## Rattus norvegicus Rad50 – DNA repair protein RAD50

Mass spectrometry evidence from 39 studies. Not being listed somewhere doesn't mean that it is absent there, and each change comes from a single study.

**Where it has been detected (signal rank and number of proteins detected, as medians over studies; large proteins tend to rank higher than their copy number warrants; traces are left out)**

spleen	rank 170 of 2600 (1 study)
skeletal muscle	rank 210 of 2600 (2 studies, 140 to 280)
R28 cells	rank 280 of 4200 (1 study)
brain	rank 370 of 2800 (3 studies, 250 to 980)
lung	rank 640 of 5100 (3 studies, 240 to 3400)
testis	rank 520 of 3000 (4 studies, 220 to 1100)
INS-1 cells	rank 740 of 5000 (1 study)
muscle	rank 400 of 1400 (1 study)
heart primordium	rank 1000 of 7200 (1 study)
kidney	rank 890 of 4000 (6 studies, 470 to 4200)
INS-1 832/13 cells	rank 850 of 3200 (1 study)
primitive heart tube	rank 1500 of 7100 (1 study)
INS-1E cells	rank 1700 of 6300 (2 studies, 1200 to 2200)
thymus	rank 1400 of 3800 (1 study)
trigeminal ganglion	rank 1600 of 4800 (1 study)
neurointermediate lobe of pituitary	rank 2000 of 7400 (2 studies)
NR8383 cells	rank 2000 of 6000 (1 study)
C6 cells	rank 940 of 1300 (1 study)
spermatocytes	rank 1700 of 4300 (1 study)
cardiomyocytes	rank 2200 of 5500 (1 study)
spermatids	rank 2000 of 4200 (1 study)
astrocytes	rank 1800 of 3700 (1 study)
lateral septum	rank 1900 of 3800 (1 study)
PC12 cells	rank 2000 of 3900 (1 study)
heart	rank 2600 of 6400 (3 studies, 220 to 3000)
Sertoli cells	rank 2200 of 4400 (1 study)
oligodendrocyte precursor cells	rank 1900 of 3400 (1 study)
liver	rank 2000 of 3500 (5 studies, 360 to 3600)
RCS cells	rank 2000 of 3400 (1 study)
cultured neuronal cells	rank 2800 of 6300 (1 study)
bone marrow mesenchymal stromal cells	rank 3200 of 7300 (1 study)
kidney tubules	rank 3100 of 5900 (1 study)
glomerulus	rank 3100 of 6200 (1 study)
right atrium	rank 3200 of 5700 (1 study)
left atrium	rank 3200 of 5600 (1 study)
hippocampus	rank 3700 of 7300 (2 studies, 3200 to 4100)
cortical neurons	rank 3000 of 4700 (1 study)
right ventricle	rank 3600 of 5300 (1 study)
left ventricle	rank 3600 of 5400 (1 study)

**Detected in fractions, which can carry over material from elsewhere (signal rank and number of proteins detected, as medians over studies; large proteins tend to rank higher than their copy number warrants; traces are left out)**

INS-1E cells, membranes	rank 970 of 9300 (1 study)
INS-1E cells, nucleus	rank 2000 of 9300 (1 study)

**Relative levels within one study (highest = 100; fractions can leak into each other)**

skeletal muscle 100, heart 70, spleen 46, liver 40, down to kidney 24
skeletal muscle 100, testis 47, lung 37, kidney 32
fractions of INS-1E cells: membranes 100, nucleus 47, whole 36, cytoplasm 6

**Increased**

1 day of differentiation vs undifferentiated myoblasts — membrane-enriched fraction of rat L6 myoblast cell line differentiated into myotubes — 1.4x (n=3)
3 days of differentiation vs undifferentiated myoblasts — membrane-enriched fraction of rat L6 myoblast cell line differentiated into myotubes — 2x (n=3)
7-day myotubes vs undifferentiated myoblasts — membrane-enriched fraction of rat L6 myoblast cell line differentiated into myotubes — 2.1x (n=3)
Tbx18 transduction vs GFP transduction — neonatal rat ventricular myocytes in culture — 1.6x (n=5)

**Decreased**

doxorubicin vs saline — hearts of young Sprague-Dawley rats, males and females pooled — 2.4x (n=6)

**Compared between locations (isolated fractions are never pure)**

cytoplasm vs total lysate — Rattus norvegicus INS-1E cells — 8.2x lower (n=3)
membrane fraction vs total lysate — Rattus norvegicus INS-1E cells — 2.2x higher (n=3)
left atrium vs left ventricle — heart tissue of rats — 1.7x higher (n=3)
skeletal muscle vs liver, both fresh frozen — Rattus norvegicus — 2.9x higher (n=4)
leg muscle vs kidney — Rattus norvegicus — 3.4x higher (n=4)
testis vs kidney — Rattus norvegicus — 1.5x higher (n=4)